Epididymis secretory sperm binding protein (A0A384N6G7), Homo sapiens

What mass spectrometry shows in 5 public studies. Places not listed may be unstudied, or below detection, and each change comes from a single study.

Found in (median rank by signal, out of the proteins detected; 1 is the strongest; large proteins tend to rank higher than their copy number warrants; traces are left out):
- T24 cells | #1300 of 5700 (1 study)
- blood platelets | #1500 of 4100 (1 study)
- LM2 cells | #3200 of 7400 (1 study)
- AML cells | #2900 of 5700 (1 study)

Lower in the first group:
- interleukin-4 (M2a polarisation) vs M-CSF-only control, in surface proteins of human monocyte-derived macrophages differentiated in culture from CD14+ blood monocytes: 3.3× (n=2)